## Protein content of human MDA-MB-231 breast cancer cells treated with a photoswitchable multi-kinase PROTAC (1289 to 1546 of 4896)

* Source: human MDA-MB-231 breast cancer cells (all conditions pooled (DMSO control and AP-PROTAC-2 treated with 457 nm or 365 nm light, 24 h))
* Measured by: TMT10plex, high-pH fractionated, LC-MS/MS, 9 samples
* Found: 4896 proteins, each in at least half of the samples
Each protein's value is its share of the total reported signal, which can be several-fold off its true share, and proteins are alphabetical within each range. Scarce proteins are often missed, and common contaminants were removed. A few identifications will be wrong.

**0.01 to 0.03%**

| symbol | accession | protein name |
| --- | --- | --- |
| ABCF3 | Q9NUQ8 | ATP-binding cassette sub-family F member 3 |
| ACAA2 | P42765 | 3-ketoacyl-CoA thiolase, mitochondrial |
| ADD1 | P35611 | Alpha-adducin |
| AGK | Q53H12 | Acylglycerol kinase, mitochondrial |
| AIMP2 | Q13155 | Aminoacyl tRNA synthase complex-interacting multifunctional protein 2 |
| AK1 | P00568 | Adenylate kinase isoenzyme 1 |
| AKR7A2 | O43488 | Aflatoxin B1 aldehyde reductase member 2 |
| AKT1 | P31749 | RAC-alpha serine/threonine-protein kinase |
| ANKFY1 | Q9P2R3 | Rabankyrin-5 |
| ANKHD1 | Q8IWZ3 | Ankyrin repeat and KH domain-containing protein 1 |
| ANP32E | Q9BTT0 | Acidic leucine-rich nuclear phosphoprotein 32 family member E |
| AP1B1 | Q10567 | AP-1 complex subunit beta-1 |
| AP1G1 | O43747 | AP-1 complex subunit gamma-1 |
| AP2A2 | O94973 | AP-2 complex subunit alpha-2 |
| AP3M1 | Q9Y2T2 | AP-3 complex subunit mu-1 |
| APP | P05067 | Amyloid-beta precursor protein |
| ARFGAP2 | Q8N6H7 | ADP-ribosylation factor GTPase-activating protein 2 |
| ARFGEF2 | Q9Y6D5 | Brefeldin A-inhibited guanine nucleotide-exchange protein 2 |
| ARHGAP12 | Q8IWW6 | Rho GTPase-activating protein 12 |
| ARHGEF18 | Q6ZSZ5 | Rho guanine nucleotide exchange factor 18 |
| ARL3 | P36405 | ADP-ribosylation factor-like protein 3 |
| ASCC3 | Q8N3C0 | Activating signal cointegrator 1 complex subunit 3 |
| ASS1 | P00966 | Argininosuccinate synthase |
| ATG3 | Q9NT62 | Ubiquitin-like-conjugating enzyme ATG3 |
| ATP1B1 | P05026 | Sodium/potassium-transporting ATPase subunit beta-1 |
| ATP6V1E1 | P36543 | V-type proton ATPase subunit E 1 |
| AXL | P30530 | Tyrosine-protein kinase receptor UFO |
| BCAR3 | O75815 | Breast cancer anti-estrogen resistance protein 3 |
| BLVRA | P53004 | Biliverdin reductase A |
| BOP1 | Q14137 | Ribosome biogenesis protein BOP1 |
| BUB1 | O43683 | Mitotic checkpoint serine/threonine-protein kinase BUB1 |
| BUB3 | O43684 | Mitotic checkpoint protein BUB3 |
| CALM3/CALM2/CALM1 | P0DP25 | Calmodulin-3 |
| CAMK2G | Q13555 | Calcium/calmodulin-dependent protein kinase type II subunit gamma |
| CBX5 | P45973 | Chromobox protein homolog 5 |
| CC2D1A | Q6P1N0 | Coiled-coil and C2 domain-containing protein 1A |
| CCN2 | P29279 | CCN family member 2 |
| CCNB1 | P14635 | G2/mitotic-specific cyclin-B1 |
| CDC27 | P30260 | Cell division cycle protein 27 homolog |
| CDK11B/CDK11A | P21127 | Cyclin-dependent kinase 11B |
| CDV3 | Q9UKY7 | Protein CDV3 homolog |
| CFL2 | Q9Y281 | Cofilin-2 |
| CHMP1A | Q9HD42 | Charged multivesicular body protein 1a |
| CHMP2B | Q9UQN3 | Charged multivesicular body protein 2b |
| CLTB | P09497 | Clathrin light chain B |
| CPSF1 | Q10570 | Cleavage and polyadenylation specificity factor subunit 1 |
| CPT2 | P23786 | Carnitine O-palmitoyltransferase 2, mitochondrial |
| CRKL | P46109 | Crk-like protein |
| CRYZ | Q08257 | Quinone oxidoreductase |
| CSK | P41240 | Tyrosine-protein kinase CSK |
| CSTF3 | Q12996 | Cleavage stimulation factor subunit 3 |
| CTR9 | Q6PD62 | RNA polymerase-associated protein CTR9 homolog |
| CYC1 | P08574 | Cytochrome c1, heme protein, mitochondrial |
| CZIB | Q9NWV4 | CXXC motif containing zinc binding protein |
| DAP3 | P51398 | Small ribosomal subunit protein mS29 |
| DBNL | Q9UJU6 | Drebrin-like protein |
| DCTN3 | O75935 | Dynactin subunit 3 |
| DDT/DDTL | P30046 | D-dopachrome decarboxylase |
| DDX18 | Q9NVP1 | ATP-dependent RNA helicase DDX18 |
| DDX20 | Q9UHI6 | Probable ATP-dependent RNA helicase DDX20 |
| DENR | O43583 | Density-regulated protein |
| DHX16 | O60231 | Pre-mRNA-splicing factor ATP-dependent RNA helicase DHX16 |
| DLAT | P10515 | Dihydrolipoyllysine-residue acetyltransferase component of pyruvate dehydrogenase complex, mitochondrial |
| DNAJB11 | Q9UBS4 | DnaJ homolog subfamily B member 11 |
| DNAJC13 | O75165 | DnaJ homolog subfamily C member 13 |
| DNAJC3 | Q13217 | DnaJ homolog subfamily C member 3 |
| DOCK9 | Q9BZ29 | Dedicator of cytokinesis protein 9 |
| EBNA1BP2 | Q99848 | Probable rRNA-processing protein EBP2 |
| ECI2 | O75521 | Enoyl-CoA delta isomerase 2 |
| EIF3K | Q9UBQ5 | Eukaryotic translation initiation factor 3 subunit K |
| EIF4A2 | Q14240 | Eukaryotic initiation factor 4A-II |
| EIF4E | P06730 | Eukaryotic translation initiation factor 4E |
| EIF4G3 | O43432 | Eukaryotic translation initiation factor 4 gamma 3 |
| ELP1 | O95163 | Elongator complex protein 1 |
| ENAH | Q8N8S7 | Protein enabled homolog |
| ERC1 | Q8IUD2 | ELKS/Rab6-interacting/CAST family member 1 |
| ERLIN1 | O75477 | Erlin-1 |
| ETFA | P13804 | Electron transfer flavoprotein subunit alpha, mitochondrial |
| EXOC5 | O00471 | Exocyst complex component 5 |
| EXOC7 | Q9UPT5 | Exocyst complex component 7 |
| FAF1 | Q9UNN5 | FAS-associated factor 1 |
| FAM114A1 | Q8IWE2 | Protein NOXP20 |
| FARSA | Q9Y285 | Phenylalanine--tRNA ligase alpha subunit |
| FHL1 | Q13642 | Four and a half LIM domains protein 1 |
| FKBP5 | Q13451 | Peptidyl-prolyl cis-trans isomerase FKBP5 |
| FKBP8 | Q14318 | Peptidyl-prolyl cis-trans isomerase FKBP8 |
| FXR2 | P51116 | RNA-binding protein FXR2 |
| GBP1 | P32455 | Guanylate-binding protein 1 |
| GET3 | O43681 | ATPase GET3 |
| GIPC1 | O14908 | PDZ domain-containing protein GIPC1 |
| GNA11 | P29992 | Guanine nucleotide-binding protein subunit alpha-11 |
| GNL2 | Q13823 | Nucleolar GTP-binding protein 2 |
| GNPDA1 | P46926 | Glucosamine-6-phosphate deaminase 1 |
| GOLGA3 | Q08378 | Golgin subfamily A member 3 |
| GPRC5C | Q9NQ84 | G-protein coupled receptor family C group 5 member C |
| GSTM1/GSTM4 | P09488 | Glutathione S-transferase Mu 1 |
| GSTM3 | P21266 | Glutathione S-transferase Mu 3 |
| HDAC2 | Q92769 | Histone deacetylase 2 |
| HEBP1 | Q9NRV9 | Heme-binding protein 1 |
| HEBP2 | Q9Y5Z4 | Heme-binding protein 2 |
| HIBCH | Q6NVY1 | 3-hydroxyisobutyryl-CoA hydrolase, mitochondrial |
| HSD17B11 | Q8NBQ5 | Estradiol 17-beta-dehydrogenase 11 |
| HSPA14 | Q0VDF9 | Heat shock 70 kDa protein 14 |
| IDH2 | P48735 | Isocitrate dehydrogenase [NADP], mitochondrial |
| IDH3B | O43837 | Isocitrate dehydrogenase [NAD] subunit beta, mitochondrial |
| IFI16 | Q16666 | Gamma-interferon-inducible protein 16 |
| IRGQ | Q8WZA9 | Immunity-related GTPase family Q protein |
| ITGA5 | P08648 | Integrin alpha-5 |
| ITPR3 | Q14573 | Inositol 1,4,5-trisphosphate-gated calcium channel ITPR3 |
| IVD | P26440 | Isovaleryl-CoA dehydrogenase, mitochondrial |
| KDM1A | O60341 | Lysine-specific histone demethylase 1A |
| KIF15 | Q9NS87 | Kinesin-like protein KIF15 |
| KIFC1 | Q9BW19 | Kinesin-like protein KIFC1 |
| KYAT3 | Q6YP21 | Kynurenine--oxoglutarate transaminase 3 |
| LMAN2 | Q12907 | Vesicular integral-membrane protein VIP36 |
| MAP1S | Q66K74 | Microtubule-associated protein 1S |
| MAP2K2 | P36507 | Dual specificity mitogen-activated protein kinase kinase 2 |
| MAPKAPK2 | P49137 | MAP kinase-activated protein kinase 2 |
| MIA3 | Q5JRA6 | Transport and Golgi organization protein 1 homolog |
| MMS19 | Q96T76 | MMS19 nucleotide excision repair protein homolog |
| MORF4L1 | Q9UBU8 | Mortality factor 4-like protein 1 |
| MPRIP | Q6WCQ1 | Myosin phosphatase Rho-interacting protein |
| MRE11 | P49959 | Double-strand break repair protein MRE11 |
| MRPL11 | Q9Y3B7 | Large ribosomal subunit protein uL11m |
| MRPS22 | P82650 | Small ribosomal subunit protein mS22 |
| MRPS5 | P82675 | Small ribosomal subunit protein uS5m |
| MTREX | P42285 | Exosome RNA helicase MTR4 |
| MYL3/MYL1 | P08590 | Myosin light chain 3 |
| MYO18A | Q92614 | Unconventional myosin-XVIIIa |
| NCBP1 | Q09161 | Nuclear cap-binding protein subunit 1 |
| NCEH1 | Q6PIU2 | Neutral cholesterol ester hydrolase 1 |
| NDRG1 | Q92597 | Protein NDRG1 |
| NDRG3 | Q9UGV2 | Protein NDRG3 |
| NDUFA4 | O00483 | Cytochrome c oxidase subunit NDUFA4 |
| NECTIN2 | Q92692 | Nectin-2 |
| NEDD1 | Q8NHV4 | Protein NEDD1 |
| NEK9 | Q8TD19 | Serine/threonine-protein kinase Nek9 |
| NELFE | P18615 | Negative elongation factor E |
| NOSIP | Q9Y314 | Nitric oxide synthase-interacting protein |
| NSDHL | Q15738 | Sterol-4-alpha-carboxylate 3-dehydrogenase, decarboxylating |
| NXN | Q6DKJ4 | Nucleoredoxin |
| OGT | O15294 | UDP-N-acetylglucosamine--peptide N-acetylglucosaminyltransferase 110 kDa subunit |
| OSBPL3 | Q9H4L5 | Oxysterol-binding protein-related protein 3 |
| OXSR1 | O95747 | Serine/threonine-protein kinase OSR1 |
| PALM2AKAP2 | Q9Y2D5 | PALM2-AKAP2 fusion protein |
| PARP4 | Q9UKK3 | Protein mono-ADP-ribosyltransferase PARP4 |
| PCK2 | Q16822 | Phosphoenolpyruvate carboxykinase [GTP], mitochondrial |
| PCYT2 | Q99447 | Ethanolamine-phosphate cytidylyltransferase |
| PDCD10 | Q9BUL8 | Programmed cell death protein 10 |
| PFKL | P17858 | ATP-dependent 6-phosphofructokinase, liver type |
| PGM3 | O95394 | Phosphoacetylglucosamine mutase |
| PIN1 | Q13526 | Peptidyl-prolyl cis-trans isomerase NIMA-interacting 1 |
| PITPNA | Q00169 | Phosphatidylinositol transfer protein alpha isoform |
| PKN2 | Q16513 | Serine/threonine-protein kinase N2 |
| PLOD3 | O60568 | Multifunctional procollagen lysine hydroxylase and glycosyltransferase LH3 |
| PLS1 | Q14651 | Plastin-1 |
| POP1 | Q99575 | Ribonucleases P/MRP protein subunit POP1 |
| PPCS | Q9HAB8 | Phosphopantothenate--cysteine ligase |
| PPIF | P30405 | Peptidyl-prolyl cis-trans isomerase F, mitochondrial |
| PPP3CA | Q08209 | Protein phosphatase 3 catalytic subunit alpha |
| PRDX4 | Q13162 | Peroxiredoxin-4 |
| PRKAR1A | P10644 | cAMP-dependent protein kinase type I-alpha regulatory subunit |
| PRPF38B | Q5VTL8 | Pre-mRNA-splicing factor 38B |
| PRPS2 | P11908 | Ribose-phosphate pyrophosphokinase 2 |
| PSMB3 | P49720 | Proteasome subunit beta type-3 |
| PSMD5 | Q16401 | 26S proteasome non-ATPase regulatory subunit 5 |
| PSME3 | P61289 | Proteasome activator complex subunit 3 |
| PTCD3 | Q96EY7 | Small ribosomal subunit protein mS39 |
| PTK7 | Q13308 | Inactive tyrosine-protein kinase 7 |
| PTMA | P06454 | Prothymosin alpha |
| PTPA | Q15257 | Serine/threonine-protein phosphatase 2A activator |
| PUM1 | Q14671 | Pumilio homolog 1 |
| PURA | Q00577 | Transcriptional activator protein Pur-alpha |
| PXN | P49023 | Paxillin |
| RAB11FIP5 | Q9BXF6 | Rab11 family-interacting protein 5 |
| RAB35 | Q15286 | Ras-related protein Rab-35 |
| RAB3GAP2 | Q9H2M9 | Rab3 GTPase-activating protein non-catalytic subunit |
| RAB6A | P20340 | Ras-related protein Rab-6A |
| RAC2 | P15153 | Ras-related C3 botulinum toxin substrate 2 |
| RAP2B | P61225 | Ras-related protein Rap-2b |
| RBM10 | P98175 | RNA-binding protein 10 |
| RBM27 | Q9P2N5 | RNA-binding protein 27 |
| RBM28 | Q9NW13 | RNA-binding protein 28 |
| RBM3 | P98179 | RNA-binding protein 3 |
| RCN2 | Q14257 | Reticulocalbin-2 |
| REXO2 | Q9Y3B8 | Oligoribonuclease, mitochondrial |
| RIC8A | Q9NPQ8 | Chaperone Ric-8A |
| RIPK1 | Q13546 | Receptor-interacting serine/threonine-protein kinase 1 |
| RMDN1 | Q96DB5 | Regulator of microtubule dynamics protein 1 |
| RO60 | P10155 | RNA-binding protein RO60 |
| ROCK1 | Q13464 | Rho-associated protein kinase 1 |
| RPL27A | P46776 | Large ribosomal subunit protein uL15 |
| RPS27L | Q71UM5 | Ribosomal protein eS27-like |
| RRAS2 | P62070 | Ras-related protein R-Ras2 |
| RRP12 | Q5JTH9 | RRP12-like protein |
| S100A13 | Q99584 | Protein S100-A13 |
| SCAMP3 | O14828 | Secretory carrier-associated membrane protein 3 |
| SCCPDH | Q8NBX0 | Saccharopine dehydrogenase-like oxidoreductase |
| SDAD1 | Q9NVU7 | Protein SDA1 homolog |
| SEC23B | Q15437 | Protein transport protein Sec23B |
| SEC61A1 | P61619 | Protein transport protein Sec61 subunit alpha isoform 1 |
| SF3A2 | Q15428 | Splicing factor 3A subunit 2 |
| SFXN1 | Q9H9B4 | Sideroflexin-1 |
| SFXN3 | Q9BWM7 | Sideroflexin-3 |
| SGTA | O43765 | Small glutamine-rich tetratricopeptide repeat-containing protein alpha |
| SH3BP4 | Q9P0V3 | SH3 domain-binding protein 4 |
| SH3GLB1 | Q9Y371 | Endophilin-B1 |
| SLC14A1 | Q13336 | Urea transporter 1 |
| SLC16A3 | O15427 | Monocarboxylate transporter 4 |
| SLC25A13 | Q9UJS0 | Electrogenic aspartate/glutamate antiporter SLC25A13, mitochondrial |
| SLIRP | Q9GZT3 | SRA stem-loop-interacting RNA-binding protein, mitochondrial |
| SMU1 | Q2TAY7 | WD40 repeat-containing protein SMU1 |
| SNRPB2 | P08579 | U2 small nuclear ribonucleoprotein B'' |
| SNW1 | Q13573 | SNW domain-containing protein 1 |
| SOD2 | P04179 | Superoxide dismutase [Mn], mitochondrial |
| SORD | Q00796 | Sorbitol dehydrogenase |
| SPART | Q8N0X7 | Spartin |
| SPCS2 | Q15005 | Signal peptidase complex subunit 2 |
| SRSF2 | Q01130 | Serine/arginine-rich splicing factor 2 |
| SRSF4 | Q08170 | Serine/arginine-rich splicing factor 4 |
| STAT3 | P40763 | Signal transducer and activator of transcription 3 |
| STK24 | Q9Y6E0 | Serine/threonine-protein kinase 24 |
| STOML2 | Q9UJZ1 | Stomatin-like protein 2, mitochondrial |
| STX7 | O15400 | Syntaxin-7 |
| STXBP2 | Q15833 | Syntaxin-binding protein 2 |
| SUCLG1 | P53597 | Succinate--CoA ligase [ADP/GDP-forming] subunit alpha, mitochondrial |
| SYPL1 | Q16563 | Synaptophysin-like protein 1 |
| TACC3 | Q9Y6A5 | Transforming acidic coiled-coil-containing protein 3 |
| TBC1D9B | Q66K14 | TBC1 domain family member 9B |
| TBCC | Q15814 | Tubulin-specific chaperone C |
| TBRG4 | Q969Z0 | FAST kinase domain-containing protein 4 |
| TCAF1 | Q9Y4C2 | TRPM8 channel-associated factor 1 |
| TIPRL | O75663 | TIP41-like protein |
| TM9SF2 | Q99805 | Transmembrane 9 superfamily member 2 |
| TM9SF4 | Q92544 | Transmembrane 9 superfamily member 4 |
| TMED10 | P49755 | Transmembrane emp24 domain-containing protein 10 |
| TMEM33 | P57088 | Transmembrane protein 33 |
| TNS3 | Q68CZ2 | Tensin-3 |
| TOR1AIP2 | Q8NFQ8 | Torsin-1A-interacting protein 2 |
| TPD52 | P55327 | Tumor protein D52 |
| TTC4 | O95801 | Tetratricopeptide repeat protein 4 |
| TUBB8 | Q3ZCM7 | Tubulin beta-8 chain |
| UBASH3B | Q8TF42 | Ubiquitin-associated and SH3 domain-containing protein B |
| UBE2C | O00762 | Ubiquitin-conjugating enzyme E2 C |
| UBR2 | Q8IWV8 | E3 ubiquitin-protein ligase UBR2 |
| UBR5 | O95071 | E3 ubiquitin-protein ligase UBR5 |
| UFL1 | O94874 | E3 UFM1-protein ligase 1 |
| UQCRC1 | P31930 | Cytochrome b-c1 complex subunit 1, mitochondrial |
| USP10 | Q14694 | Ubiquitin carboxyl-terminal hydrolase 10 |
| USP24 | Q9UPU5 | Ubiquitin carboxyl-terminal hydrolase 24 |
| USP39 | Q53GS9 | Ubiquitin carboxyl-terminal hydrolase 39 |
| USP47 | Q96K76 | Ubiquitin carboxyl-terminal hydrolase 47 |
| VDAC3 | Q9Y277 | Non-selective voltage-gated ion channel VDAC3 |
| VPS29 | Q9UBQ0 | Vacuolar protein sorting-associated protein 29 |
| VRK1 | Q99986 | Serine/threonine-protein kinase VRK1 |
| WDR82 | Q6UXN9 | WD repeat-containing protein 82 |
| WNK1 | Q9H4A3 | Serine/threonine-protein kinase WNK1 |
| ZRANB2 | O95218 | Zinc finger Ran-binding domain-containing protein 2 |